HDGFRP3, HDGF like 3, Bos taurus

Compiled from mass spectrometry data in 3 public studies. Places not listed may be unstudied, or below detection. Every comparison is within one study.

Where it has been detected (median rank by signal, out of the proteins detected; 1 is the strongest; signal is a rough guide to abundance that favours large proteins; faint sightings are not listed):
• vitreous humor — no. 320 of 1200 (1 study)
• anterior pituitary — no. 800 of 3800 (1 study)
• testis — no. 920 of 4400 (1 study)

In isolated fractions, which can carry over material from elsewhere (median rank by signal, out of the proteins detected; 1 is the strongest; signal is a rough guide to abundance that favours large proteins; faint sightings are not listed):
• vitreous humor, extracellular vesicles — no. 80 of 970 (1 study)